**Naa40 – N-alpha-acetyltransferase 40 in Rattus norvegicus**

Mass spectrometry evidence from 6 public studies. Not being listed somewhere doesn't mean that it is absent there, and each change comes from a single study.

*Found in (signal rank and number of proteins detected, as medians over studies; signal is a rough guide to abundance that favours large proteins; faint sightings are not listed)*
* thymus [rank 2600 of 3800 (1 study)]
* testis [rank 3800 of 5600 (1 study)]
* heart primordium [rank 5000 of 7200 (1 study)]

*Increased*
* bile acid diet (1% w/w, 10 days) vs control diet — colonic epithelial cells isolated from male Wistar Munich rats — 1.4-fold (n=5)

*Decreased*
* thapsigargin 200 nM (16 h) vs untreated — rat INS-1E insulinoma cells — 2.2-fold (n=2)
* thapsigargin 200 nM (24 h) vs untreated — rat INS-1E insulinoma cells — 2.5-fold (n=2)
* Tbx18 transduction vs GFP transduction — neonatal rat ventricular myocytes in culture — 1.5-fold (n=5)